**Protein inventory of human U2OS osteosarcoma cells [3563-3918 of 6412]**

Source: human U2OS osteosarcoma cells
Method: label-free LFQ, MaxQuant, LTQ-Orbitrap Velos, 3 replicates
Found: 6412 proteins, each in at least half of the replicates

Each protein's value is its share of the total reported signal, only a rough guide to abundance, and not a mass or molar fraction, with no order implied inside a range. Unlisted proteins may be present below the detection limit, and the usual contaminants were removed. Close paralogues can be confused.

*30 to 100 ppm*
ACAP2, Arf-GAP with coiled-coil, ANK repeat and PH domain-containing protein 2 [Q15057]
ACSF2, Medium-chain acyl-CoA ligase ACSF2, mitochondrial [Q96CM8]
ACSS2, Acetyl-coenzyme A synthetase, cytoplasmic [Q9NR19]
ACTR1B, Beta-centractin [P42025]
ADAM17, Disintegrin and metalloproteinase domain-containing protein 17 [P78536]
AIDA, Axin interactor, dorsalization-associated protein [Q96BJ3]
ALG8, Dolichyl pyrophosphate Glc1Man9GlcNAc2 alpha-1,3-glucosyltransferase [Q9BVK2]
ANKS1A, Ankyrin repeat and SAM domain-containing protein 1A [Q92625]
APBB1, Amyloid beta precursor protein binding family B member 1 [O00213]
APOO, MICOS complex subunit MIC26 [Q9BUR5]
ARL8B, ADP-ribosylation factor-like protein 8B [Q9NVJ2]
ARMC10, Armadillo repeat-containing protein 10 [Q8N2F6]
ARMC6, Armadillo repeat-containing protein 6 [Q6NXE6]
ATP6V0A1, V-type proton ATPase 116 kDa subunit a 1 [Q93050]
ATXN3, Ataxin-3 [P54252]
B4DNA3, Adenylyl cyclase-associated protein
B4E238, cDNA FLJ59606, highly similar to Protein regulator of cytokinesis 1
BAIAP2L1, BAR/IMD domain-containing adapter protein 2-like 1 [Q9UHR4]
BCKDHA, 2-oxoisovalerate dehydrogenase subunit alpha, mitochondrial [P12694]
BIRC2, Baculoviral IAP repeat-containing protein 2 [Q13490]
BRD2, Bromodomain-containing protein 2 [P25440]
BROX, BRO1 domain-containing protein BROX [Q5VW32]
C1GALT1, Glycoprotein-N-acetylgalactosamine 3-beta-galactosyltransferase 1 [Q9NS00]
C6orf120, UPF0669 protein C6orf120 [Q7Z4R8]
CADM1, Cell adhesion molecule 1 [Q9BY67]
CALCOCO2, Calcium-binding and coiled-coil domain-containing protein 2 [Q13137]
CCDC90B, Coiled-coil domain-containing protein 90B, mitochondrial [Q9GZT6]
CDC26, Anaphase-promoting complex subunit CDC26 [Q8NHZ8]
CDCA5, Sororin [Q96FF9]
CDK5RAP1, Mitochondrial tRNA methylthiotransferase CDK5RAP1 [Q96SZ6]
CEP55, Centrosomal protein of 55 kDa [Q53EZ4]
CHD2, Chromodomain-helicase-DNA-binding protein 2 [O14647]
CHMP2B, Charged multivesicular body protein 2b [Q9UQN3]
CLNS1A, Methylosome subunit pICln [P54105]
CLOCK, Circadian locomoter output cycles protein kaput [O15516]
COASY, Bifunctional coenzyme A synthase [Q13057]
COPS7B, COP9 signalosome complex subunit 7b [Q9H9Q2]
COPS8, COP9 signalosome complex subunit 8 [Q99627]
COQ5, 2-methoxy-6-polyprenyl-1,4-benzoquinol methylase, mitochondrial [Q5HYK3]
CPNE8, Copine-8 [Q86YQ8]
CUX1, Homeobox protein cut-like 1 [P39880]
CWF19L2, CWF19-like protein 2 [Q2TBE0]
CYB5R4, Cytochrome b5 reductase 4 [Q7L1T6]
CYFIP2, Cytoplasmic FMR1-interacting protein 2 [Q96F07]
DCAF11, DDB1- and CUL4-associated factor 11 [Q8TEB1]
DCTD, Deoxycytidylate deaminase [P32321]
DDX51, ATP-dependent RNA helicase DDX51 [Q8N8A6]
DERA, Deoxyribose-phosphate aldolase [Q9Y315]
DESI1, Desumoylating isopeptidase 1 [Q6ICB0]
DFFA, DNA fragmentation factor subunit alpha [O00273]
DGKA, Diacylglycerol kinase alpha [P23743]
DOHH, Deoxyhypusine hydroxylase [Q9BU89]
DPYSL4, Dihydropyrimidinase-related protein 4 [O14531]
DTNA, Dystrobrevin alpha [Q9Y4J8]
EDIL3, EGF-like repeat and discoidin I-like domain-containing protein 3 [O43854]
EFR3A, Protein EFR3 homolog A [Q14156]
ENDOD1, Endonuclease domain-containing 1 protein [O94919]
ERCC1, DNA excision repair protein ERCC-1 [P07992]
ERI3, ERI1 exoribonuclease 3 [O43414]
ESS2, Splicing factor ESS-2 homolog [Q96DF8]
ETNK1, Ethanolamine kinase 1 [Q9HBU6]
ETV6, Transcription factor ETV6 [P41212]
EXOSC6, Exosome complex component MTR3 [Q5RKV6]
FAM162A, Protein FAM162A [Q96A26]
FAM83D, Protein FAM83D [Q9H4H8]
FBXO11, F-box only protein 11 [Q86XK2]
FBXO21, F-box only protein 21 [O94952]
FIBP, Acidic fibroblast growth factor intracellular-binding protein [O43427]
GABARAPL2, Gamma-aminobutyric acid receptor-associated protein-like 2 [P60520]
GABPA, GA-binding protein alpha chain [Q06546]
GALNT16, Polypeptide N-acetylgalactosaminyltransferase 16 [Q8N428]
GATD1, Glutamine amidotransferase-like class 1 domain-containing protein 1 [Q8NB37]
GLIPR2, Golgi-associated plant pathogenesis-related protein 1 [Q9H4G4]
GMPPB, Mannose-1-phosphate guanylyltransferase catalytic subunit beta [Q9Y5P6]
GNB1L, Guanine nucleotide-binding protein subunit beta-like protein 1 [Q9BYB4]
GON7, EKC/KEOPS complex subunit GON7 [Q9BXV9]
HAUS7, HAUS augmin-like complex subunit 7 [Q99871]
HDDC2, 5'-deoxynucleotidase HDDC2 [Q7Z4H3]
HDHD2, Haloacid dehalogenase-like hydrolase domain-containing protein 2 [Q9H0R4]
HINT2, Adenosine 5'-monophosphoramidase HINT2 [Q9BX68]
HIRA, Protein HIRA [P54198]
HSCB, Iron-sulfur cluster co-chaperone protein HscB [Q8IWL3]
INPP4B, Inositol polyphosphate 4-phosphatase type II [O15327]
INPP5D, Phosphatidylinositol 3,4,5-trisphosphate 5-phosphatase 1 [Q92835]
INTS9, Integrator complex subunit 9 [Q9NV88]
IPO8, Importin-8 [O15397]
IRGQ, Immunity-related GTPase family Q protein [Q8WZA9]
ITGB5, Integrin beta-5 [P18084]
ITPRIP, Inositol 1,4,5-trisphosphate receptor-interacting protein [Q8IWB1]
KATNAL1, Katanin p60 ATPase-containing subunit A-like 1 [Q9BW62]
KAZN, Kazrin [Q674X7]
KBTBD2, Kelch repeat and BTB domain-containing protein 2 [Q8IY47]
KDM2B, Lysine-specific demethylase 2B [Q8NHM5]
KDM3B, Lysine-specific demethylase 3B [Q7LBC6]
KDM5A, Lysine-specific demethylase 5A [P29375]
KLHDC4, Kelch domain-containing protein 4 [Q8TBB5]
LAMB2, Laminin subunit beta-2 [P55268]
LAMTOR2, Ragulator complex protein LAMTOR2 [Q9Y2Q5]
LEO1, RNA polymerase-associated protein LEO1 [Q8WVC0]
LGALSL, Galectin-related protein [Q3ZCW2]
LIG4, DNA ligase 4 [P49917]
LIMCH1, LIM and calponin homology domains-containing protein 1 [Q9UPQ0]
LRBA, Lipopolysaccharide-responsive and beige-like anchor protein [P50851]
M6PR, Cation-dependent mannose-6-phosphate receptor [P20645]
MALSU1, Mitochondrial assembly of ribosomal large subunit protein 1 [Q96EH3]
MAP4K5, Mitogen-activated protein kinase kinase kinase kinase 5 [Q9Y4K4]
MBNL1, Muscleblind-like protein 1 [Q9NR56]
MCAT, Malonyl-CoA-acyl carrier protein transacylase, mitochondrial [Q8IVS2]
MED1, Mediator of RNA polymerase II transcription subunit 1 [Q15648]
MED17, Mediator of RNA polymerase II transcription subunit 17 [Q9NVC6]
METTL16, RNA N(6)-adenosine-methyltransferase METTL16 [Q86W50]
MFN1, Mitofusin-1 [Q8IWA4]
MFN2, Mitofusin-2 [O95140]
MIX23, Protein MIX23 [Q4VC31]
MPDU1, Mannose-P-dolichol utilization defect 1 protein [O75352]
MPI, Mannose-6-phosphate isomerase [P34949]
MRPL11, Large ribosomal subunit protein uL11m [Q9Y3B7]
MRPL35, Large ribosomal subunit protein bL35m [Q9NZE8]
MRPL47, Large ribosomal subunit protein uL29m [Q9HD33]
MRPS2, Small ribosomal subunit protein uS2m [Q9Y399]
MSI2, RNA-binding protein Musashi homolog 2 [Q96DH6]
MTARC1, Mitochondrial amidoxime-reducing component 1 [Q5VT66]
MTCL1, Microtubule cross-linking factor 1 [Q9Y4B5]
MTIF2, Translation initiation factor IF-2, mitochondrial [P46199]
MVK, Mevalonate kinase [Q03426]
N4BP1, NEDD4-binding protein 1 [O75113]
NANP, N-acylneuraminate-9-phosphatase [Q8TBE9]
NCAPD3, Condensin-2 complex subunit D3 [P42695]
NCEH1, Neutral cholesterol ester hydrolase 1 [Q6PIU2]
NDUFAF4, NADH dehydrogenase [ubiquinone] 1 alpha subcomplex assembly factor 4 [Q9P032]
NDUFB7, NADH dehydrogenase [ubiquinone] 1 beta subcomplex subunit 7 [P17568]
NGLY1, Peptide-N(4)-(N-acetyl-beta-glucosaminyl)asparagine amidase [Q96IV0]
NHSL3, NHS-like protein 3 [Q9P206]
NIPBL, Nipped-B-like protein [Q6KC79]
NOL12, Nucleolar protein 12 [Q9UGY1]
NOLC1, Nucleolar and coiled-body phosphoprotein 1 [Q14978]
NPC1, NPC intracellular cholesterol transporter 1 [O15118]
NR2C2, Nuclear receptor subfamily 2 group C member 2 [P49116]
NSUN4, 5-cytosine rRNA methyltransferase NSUN4 [Q96CB9]
NT5C3A, Cytosolic 5'-nucleotidase 3A [Q9H0P0]
NTPCR, Cancer-related nucleoside-triphosphatase [Q9BSD7]
OCRL, Inositol polyphosphate 5-phosphatase OCRL [Q01968]
ORC2, Origin recognition complex subunit 2 [Q13416]
PACSIN3, Protein kinase C and casein kinase substrate in neurons protein 3 [Q9UKS6]
PAXBP1, PAX3- and PAX7-binding protein 1 [Q9Y5B6]
PCLAF, PCNA-associated factor [Q15004]
PCLO, Protein piccolo [Q9Y6V0]
PCYT2, Ethanolamine-phosphate cytidylyltransferase [Q99447]
PDHX, Pyruvate dehydrogenase protein X component, mitochondrial [O00330]
PDRG1, p53 and DNA damage-regulated protein 1 [Q9NUG6]
PDXP, Chronophin [Q96GD0]
PEX14, Peroxisomal membrane protein PEX14 [O75381]
PHKG2, Phosphorylase b kinase gamma catalytic chain, liver/testis isoform [P15735]
PIGK, GPI-anchor transamidase [Q92643]
PIP5K1A, Phosphatidylinositol 4-phosphate 5-kinase type-1 alpha [Q99755]
PLD3, 5'-3' exonuclease PLD3 [Q8IV08]
PMS1, PMS1 protein homolog 1 [P54277]
POLDIP2, Polymerase delta-interacting protein 2 [Q9Y2S7]
POLR2I, DNA-directed RNA polymerase II subunit RPB9 [P36954]
PPFIA1, Liprin-alpha-1 [Q13136]
PRRC2B, Protein PRRC2B [Q5JSZ5]
PTMS, Parathymosin [P20962]
PYCR3, Pyrroline-5-carboxylate reductase 3 [Q53H96]
QPCTL, Glutaminyl-peptide cyclotransferase-like protein [Q9NXS2]
RAB12, Ras-related protein Rab-12 [Q6IQ22]
RABEP2, Rab GTPase-binding effector protein 2 [Q9H5N1]
RAD18, E3 ubiquitin-protein ligase RAD18 [Q9NS91]
RAF1, RAF proto-oncogene serine/threonine-protein kinase [P04049]
RBBP6, E3 ubiquitin-protein ligase RBBP6 [Q7Z6E9]
RBM15B, Putative RNA-binding protein 15B [Q8NDT2]
RBPJ, Recombining binding protein suppressor of hairless [Q06330]
RCOR1, REST corepressor 1 [Q9UKL0]
RHOT2, Mitochondrial Rho GTPase 2 [Q8IXI1]
RICTOR, Rapamycin-insensitive companion of mTOR [Q6R327]
RMDN3, Regulator of microtubule dynamics protein 3 [Q96TC7]
RP2, Protein XRP2 [O75695]
RPAP1, RNA polymerase II-associated protein 1 [Q9BWH6]
RSBN1, Lysine-specific demethylase 9 [Q5VWQ0]
S100A16, Protein S100-A16 [Q96FQ6]
SAFB2, Scaffold attachment factor B2 [Q14151]
SEC24A, Protein transport protein Sec24A [O95486]
SELENOM, Selenoprotein M [Q8WWX9]
SELENOO, Protein adenylyltransferase SelO, mitochondrial [Q9BVL4]
SENP3, Sentrin-specific protease 3 [Q9H4L4]
SEPTIN3, Neuronal-specific septin-3 [Q9UH03]
SGTB, Small glutamine-rich tetratricopeptide repeat-containing protein beta [Q96EQ0]
SH3PXD2B, SH3 and PX domain-containing protein 2B [A1X283]
SLAIN2, SLAIN motif-containing protein 2 [Q9P270]
SLC25A1, Tricarboxylate transport protein, mitochondrial [P53007]
SLC25A12, Electrogenic aspartate/glutamate antiporter SLC25A12, mitochondrial [O75746]
SLC25A4, ADP/ATP translocase 1 [P12235]
SMARCAL1, SWI/SNF-related matrix-associated actin-dependent regulator of chromatin subfamily A-like protein 1 [Q9NZC9]
SMTN, Smoothelin [P53814]
SNX14, Sorting nexin-14 [Q9Y5W7]
SNX30, Sorting nexin-30 [Q5VWJ9]
SP3, Transcription factor Sp3 [Q02447]
SPIN1, Spindlin-1 [Q9Y657]
SPOUT1, 28S rRNA (uridine-N(3))-methyltransferase [Q5T280]
SRGAP2, SLIT-ROBO Rho GTPase-activating protein 2 [O75044]
SSU72, RNA polymerase II subunit A C-terminal domain phosphatase SSU72 [Q9NP77]
STAMBPL1, AMSH-like protease [Q96FJ0]
STIM1, Stromal interaction molecule 1 [Q13586]
STXBP1, Syntaxin-binding protein 1 [P61764]
SUDS3, Sin3 histone deacetylase corepressor complex component SDS3 [Q9H7L9]
SURF6, Surfeit locus protein 6 [O75683]
TAF4, Transcription initiation factor TFIID subunit 4 [O00268]
TAP1, Antigen peptide transporter 1 [Q03518]
TAPBP, Tapasin [O15533]
TASOR2, Protein TASOR 2 [Q5VWN6]
TBC1D10B, TBC1 domain family member 10B [Q4KMP7]
TBC1D2, TBC1 domain family member 2A [Q9BYX2]
TBC1D9B, TBC1 domain family member 9B [Q66K14]
TBP, TATA-box-binding protein [P20226]
TCIRG1, V-type proton ATPase 116 kDa subunit a 3 [Q13488]
TENM2, Teneurin-2 [Q9NT68]
THOC5, THO complex subunit 5 [Q13769]
TIMMDC1, Complex I assembly factor TIMMDC1, mitochondrial [Q9NPL8]
TMEM192, Transmembrane protein 192 [Q8IY95]
TNIP1, TNFAIP3-interacting protein 1 [Q15025]
TOM1L1, TOM1-like protein 1 [O75674]
TP53BP2, Apoptosis-stimulating of p53 protein 2 [Q13625]
TRAF7, E3 ubiquitin-protein ligase TRAF7 [Q6Q0C0]
TRAPPC8, Trafficking protein particle complex subunit 8 [Q9Y2L5]
TRIP4, Activating signal cointegrator 1 [Q15650]
TRIT1, tRNA dimethylallyltransferase [Q9H3H1]
TRMT11, tRNA (guanine(10)-N(2))-methyltransferase TRMT11 [Q7Z4G4]
TRMT1L, tRNA (guanine(27)-N(2))-dimethyltransferase [Q7Z2T5]
TSTD2, Thiosulfate sulfurtransferase/rhodanese-like domain-containing protein 2 [Q5T7W7]
TTC39A, Tetratricopeptide repeat protein 39A [Q5SRH9]
TTC9C, Tetratricopeptide repeat protein 9C [Q8N5M4]
TTI2, TELO2-interacting protein 2 [Q6NXR4]
TUSC2, Tumor suppressor candidate 2 [O75896]
UBE2G2, Ubiquitin-conjugating enzyme E2 G2 [P60604]
UBE2T, Ubiquitin-conjugating enzyme E2 T [Q9NPD8]
USP8, Ubiquitin carboxyl-terminal hydrolase 8 [P40818]
VAMP7, Vesicle-associated membrane protein 7 [P51809]
VANGL1, Vang-like protein 1 [Q8TAA9]
VPS25, Vacuolar protein-sorting-associated protein 25 [Q9BRG1]
VWA8, von Willebrand factor A domain-containing protein 8 [A3KMH1]
XPNPEP3, Xaa-Pro aminopeptidase 3 [Q9NQH7]
XPO4, Exportin-4 [Q9C0E2]
YIF1B, Protein YIF1B [Q5BJH7]
YOD1, Ubiquitin thioesterase OTU1 [Q5VVQ6]
YTHDC1, YTH domain-containing protein 1 [Q96MU7]
ZC3H14, Zinc finger CCCH domain-containing protein 14 [Q6PJT7]
ZFPL1, Zinc finger protein-like 1 [O95159]
ZMYM1, Zinc finger MYM-type protein 1 [Q5SVZ6]
ZMYM2, Zinc finger MYM-type protein 2 [Q9UBW7]
ZNHIT6, Box C/D snoRNA protein 1 [Q9NWK9]

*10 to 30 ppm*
AK3, GTP:AMP phosphotransferase AK3, mitochondrial [Q9UIJ7]
AMIGO2, Amphoterin-induced protein 2 [Q86SJ2]
ANKRD11, Ankyrin repeat domain-containing protein 11 [Q6UB99]
AP2S1, AP-2 complex subunit sigma [P53680]
ARHGEF12, Rho guanine nucleotide exchange factor 12 [Q9NZN5]
ARID2, AT-rich interactive domain-containing protein 2 [Q68CP9]
ARMCX2, Armadillo repeat-containing X-linked protein 2 [Q7L311]
ATR, Serine/threonine-protein kinase ATR [Q13535]
B4DN31, Chitinase domain-containing protein 1
C5orf22, UPF0489 protein C5orf22 [Q49AR2]
CA13, Carbonic anhydrase 13 [Q8N1Q1]
CADM3, Cell adhesion molecule 3 [Q8N126]
CASTOR2, Cytosolic arginine sensor for mTORC1 subunit 2 [A6NHX0]
CBX1, Chromobox protein homolog 1 [P83916]
CBX8, Chromobox protein homolog 8 [Q9HC52]
CD63, CD63 antigen [P08962]
CENPE, Centromere-associated protein E [Q02224]
CHD7, Chromodomain-helicase-DNA-binding protein 7 [Q9P2D1]
CNBP, CCHC-type zinc finger nucleic acid binding protein [P62633]
CNNM4, Metal transporter CNNM4 [Q6P4Q7]
COG2, Conserved oligomeric Golgi complex subunit 2 [Q14746]
CPNE2, Copine-2 [Q96FN4]
CRELD2, Protein disulfide isomerase CRELD2 [Q6UXH1]
CRLF3, Cytokine receptor-like factor 3 [Q8IUI8]
DDX55, ATP-dependent RNA helicase DDX55 [Q8NHQ9]
DNAJA4, DnaJ homolog subfamily A member 4 [Q8WW22]
ENGASE, Cytosolic endo-beta-N-acetylglucosaminidase [Q8NFI3]
ERCC4, DNA repair endonuclease XPF [Q92889]
ERGIC3, Endoplasmic reticulum-Golgi intermediate compartment protein 3 [Q9Y282]
FIP1L1, Pre-mRNA 3'-end-processing factor FIP1 [Q6UN15]
FLCN, Folliculin [Q8NFG4]
FNBP4, Formin-binding protein 4 [Q8N3X1]
FXR2, RNA-binding protein FXR2 [P51116]
GABPB1, GA-binding protein subunit beta-1 [Q06547]
GCC1, GRIP and coiled-coil domain-containing protein 1 [Q96CN9]
GEMIN6, Gem-associated protein 6 [Q8WXD5]
GINS3, DNA replication complex GINS protein PSF3 [Q9BRX5]
GLA, Alpha-galactosidase A [P06280]
GNA12, Guanine nucleotide-binding protein subunit alpha-12 [Q03113]
GRPEL2, GrpE protein homolog 2, mitochondrial [Q8TAA5]
GSTZ1, Maleylacetoacetate isomerase [O43708]
HDAC3, Histone deacetylase 3 [O15379]
HEATR5A, HEAT repeat-containing protein 5A [Q86XA9]
HIKESHI, Protein Hikeshi [Q53FT3]
HOOK2, Protein Hook homolog 2 [Q96ED9]
HSPBP1, Hsp70-binding protein 1 [Q9NZL4]
IKBKG, NF-kappa-B essential modulator [Q9Y6K9]
ILVBL, 2-hydroxyacyl-CoA lyase 2 [A1L0T0]
INA, Alpha-internexin [Q16352]
INPP5K, Inositol polyphosphate 5-phosphatase K [Q9BT40]
ISCA2, Iron-sulfur cluster assembly 2 homolog, mitochondrial [Q86U28]
KCNN4, Intermediate conductance calcium-activated potassium channel protein 4 [O15554]
KIF13B, Putative uncharacterized protein KIF13B [C9JK41]
MED20, Mediator of RNA polymerase II transcription subunit 20 [Q9H944]
MIB1, E3 ubiquitin-protein ligase MIB1 [Q86YT6]
MIER1, Mesoderm induction early response protein 1 [Q8N108]
MRPL10, Large ribosomal subunit protein uL10m [Q7Z7H8]
MRPL55, Large ribosomal subunit protein mL55 [Q7Z7F7]
MT-ATP8, ATP synthase F(0) complex subunit 8 [P03928]
MTHFS, 5-formyltetrahydrofolate cyclo-ligase [P49914]
MYL1, Myosin light chain 1/3, skeletal muscle isoform [P05976]
N4BP2L2, NEDD4-binding protein 2-like 2 [Q92802]
NDUFV3, NADH dehydrogenase [ubiquinone] flavoprotein 3, mitochondrial [P56181]
NGRN, Neugrin [Q9NPE2]
NIT1, Deaminated glutathione amidase [Q86X76]
NUP35, Nucleoporin NUP35 [Q8NFH5]
OCIAD1, OCIA domain-containing protein 1 [Q9NX40]
PAK1IP1, p21-activated protein kinase-interacting protein 1 [Q9NWT1]
PARD6B, Partitioning defective 6 homolog beta [Q9BYG5]
PARP2, Poly [ADP-ribose] polymerase 2 [Q9UGN5]
PBXIP1, Pre-B-cell leukemia transcription factor-interacting protein 1 [Q96AQ6]
PHKA2, Phosphorylase b kinase regulatory subunit alpha, liver isoform [P46019]
PIGT, GPI-anchor transamidase component PIGT [Q969N2]
POLR3E, DNA-directed RNA polymerase III subunit RPC5 [Q9NVU0]
PPIG, Peptidyl-prolyl cis-trans isomerase G [Q13427]
PPP2R3A, Serine/threonine-protein phosphatase 2A regulatory subunit B'' subunit alpha [Q06190]
PSMG2, Proteasome assembly chaperone 2 [Q969U7]
PTBP3, Polypyrimidine tract-binding protein 3 [O95758]
RAB11FIP1, Rab11 family-interacting protein 1 [Q6WKZ4]
RAB3B, Ras-related protein Rab-3B [P20337]
RPAP2, Putative RNA polymerase II subunit B1 CTD phosphatase RPAP2 [Q8IXW5]
SEC11C, Signal peptidase complex catalytic subunit SEC11C [Q9BY50]
SLC6A9, Sodium- and chloride-dependent glycine transporter 1 [P48067]
SLFN5, Schlafen family member 5 [Q08AF3]
SLU7, Pre-mRNA-splicing factor SLU7 [O95391]
SPAG1, Sperm-associated antigen 1 [Q07617]
SPCS3, Signal peptidase complex subunit 3 [P61009]
SPTBN2, Spectrin beta chain, non-erythrocytic 2 [O15020]
SREK1, Splicing regulatory glutamine/lysine-rich protein 1 [Q8WXA9]
SRSF3, Serine/arginine-rich splicing factor 3 [P84103]
STK10, Serine/threonine-protein kinase 10 [O94804]
STX16, Syntaxin-16 [O14662]
STX18, Syntaxin-18 [Q9P2W9]
SUCLG1, Succinate--CoA ligase [ADP/GDP-forming] subunit alpha, mitochondrial [P53597]
SZRD1, SUZ RNA-binding domain-containing [Q7Z422]
TACO1, Translational activator of cytochrome c oxidase 1 [Q9BSH4]
TADA3, Transcriptional adapter 3 [O75528]
TCF20, Transcription factor 20 [Q9UGU0]
THUMPD1, THUMP domain-containing protein 1 [Q9NXG2]
TMEM63B, Mechanosensitive cation channel TMEM63B [Q5T3F8]
TOLLIP, Toll-interacting protein [Q9H0E2]
TRAPPC2L, Trafficking protein particle complex subunit 2-like protein [Q9UL33]
TRMT2A, tRNA (uracil-5-)-methyltransferase homolog A [Q8IZ69]
TXNL4B, Thioredoxin-like protein 4B [Q9NX01]
UACA, Uveal autoantigen with coiled-coil domains and ankyrin repeats [Q9BZF9]
VPS13A, Intermembrane lipid transfer protein VPS13A [Q96RL7]
WDR55, WD repeat-containing protein 55 [Q9H6Y2]